RPA2 (CG9273 protein), Drosophila melanogaster

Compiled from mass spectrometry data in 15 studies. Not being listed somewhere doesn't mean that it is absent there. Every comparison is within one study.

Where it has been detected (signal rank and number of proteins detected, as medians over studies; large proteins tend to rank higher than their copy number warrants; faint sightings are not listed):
* embryo: no. 280 of 1600 (1 study)
* S2 cells (Drosophila melanogaster with Cricket paralysis virus): no. 360 of 1400 (1 study)
* S2 cells: no. 380 of 1400 (1 study)
* prepupa: no. 1500 of 6900 (1 study)
* S2R+ cells: no. 1500 of 4200 (1 study)
* larva: no. 2000 of 5100 (2 studies, 1300 to 2600)
* midgut: no. 1600 of 2400 (1 study)
* testis: no. 2600 of 5700 (1 study)
* whole body: no. 2700 of 4900 (2 studies, 1400 to 4100)

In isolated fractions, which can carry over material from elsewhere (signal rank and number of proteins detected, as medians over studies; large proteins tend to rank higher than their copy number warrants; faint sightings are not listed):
* L2-4 cells, chromatin: no. 200 of 3400 (1 study)
* Kc167 cells, nucleus: no. 280 of 3600 (1 study)
* L2-4 cells, cytoplasm: no. 280 of 3300 (1 study)
* L2-4 cells, soluble nuclear extract: no. 330 of 3800 (1 study)
* L2-4 cells, membranes: no. 430 of 3900 (1 study)
* L2-4 cells, final pellet: no. 800 of 3300 (1 study)
* embryo, nucleus: no. 910 of 3600 (1 study)

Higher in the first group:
* POLγ exonuclease-deficient mtDNA mutator vs tamas wild-type control — fat body of third instar Drosophila melanogaster larvae — 1.7× (n=4)
* P. entomophila infection (16 h) vs uninfected — dissected guts of adult female Drosophila melanogaster — 1.6× (n=5)
* POLγ exonuclease-deficient mtDNA mutator vs tamas wild-type control — whole third instar Drosophila melanogaster larvae — 1.8× (n=4)
* RpS3 heterozygous mutant vs wild type — wing imaginal discs of third-instar larvae of Drosophila melanogaster — 1.7× (n=3)

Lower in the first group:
* heterozygous atg2 mutation vs mtDNA mutator alone — whole third instar Drosophila melanogaster larvae — 1.6× (n=4)
* heterozygous dilp1 mutation vs mtDNA mutator alone — whole third instar Drosophila melanogaster larvae — 1.6× (n=4)
* heterozygous tim14 mutation vs mtDNA mutator alone — whole third instar Drosophila melanogaster larvae — 1.6× (n=4)
* additional heterozygous Xrp1 M2-73 mutation vs RpS3 heterozygous mutant alone — wing imaginal discs of third-instar larvae of Drosophila melanogaster — 1.5× (n=3)

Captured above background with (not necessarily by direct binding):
* H2A.Z-FlagHA pull-down vs control pull-down — anti-FLAG pull-downs from Drosophila melanogaster ovaries — quantified only in H2A.Z bait (n=3)